# Schizosaccharomyces pombe rpn12 (26S proteasome regulatory subunit rpn12)

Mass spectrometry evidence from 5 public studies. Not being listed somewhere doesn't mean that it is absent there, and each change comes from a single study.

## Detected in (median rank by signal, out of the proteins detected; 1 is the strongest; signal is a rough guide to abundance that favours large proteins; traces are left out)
- cultured cells — #500 of 2400 (3 studies, 420 to 820)

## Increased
- phosphate starvation for 12 h vs phosphate-replete medium — culture medium of Schizosaccharomyces pombe cells grown in defined synthetic medium for 12 h — 4.8x (n=3)

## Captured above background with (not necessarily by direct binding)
- Epe1-GFP pull-down vs untagged control — anti-GFP pull-downs from Schizosaccharomyces pombe cells — 2x (n=3)